AGT (Angiotensinogen) in Bos taurus

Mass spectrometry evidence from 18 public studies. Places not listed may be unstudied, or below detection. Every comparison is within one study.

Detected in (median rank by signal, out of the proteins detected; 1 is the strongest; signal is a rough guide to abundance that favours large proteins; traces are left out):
* blood serum — #16 of 400 (1 study)
* blood plasma — #87 of 220 (2 studies, 83 to 91)
* 8-12 cell embryo — #240 of 1600 (1 study)
* embryo — #330 of 1700 (1 study)
* kefir (microbial community with Bos taurus) — #200 of 390 (1 study)
* vitreous humor — #340 of 1200 (1 study)
* milk — #220 of 400 (1 study)
* 4-6 cell embryo — #470 of 1600 (1 study)
* cottage cheese (microbial community with Bos taurus) — #360 of 700 (1 study)
* kidney — #1400 of 5200 (1 study)
* arcuate nucleus — #1300 of 4300 (1 study)
* Brie cheese (microbial community with Bos taurus) — #790 of 1400 (1 study)
* blastocyst — #1300 of 2200 (2 studies)
* submandibular gland — #1700 of 3100 (1 study)
* rumen epithelium — #2000 of 3000 (1 study)
* testis — #2500 of 4400 (1 study)
* anterior pituitary — #2400 of 3800 (1 study)

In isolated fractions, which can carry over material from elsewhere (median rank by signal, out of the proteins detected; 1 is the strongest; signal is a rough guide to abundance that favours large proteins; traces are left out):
* fetal bovine serum, small extracellular vesicles — #39 of 800 (1 study)
* blood serum, filter-retained particles — #72 of 1100 (1 study)
* vitreous humor, extracellular vesicles — #71 of 970 (1 study)
* uterine fluid, extracellular vesicles — #500 of 2100 (1 study)

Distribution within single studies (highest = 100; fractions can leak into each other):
* 8-12 cell embryo 100, 4-6 cell embryo 54, blastocyst 23

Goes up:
* dexamethasone vs none, both with injury plus cytokines — culture medium of knee articular cartilage explants from 1-2-week-old calves — 730× (n=3)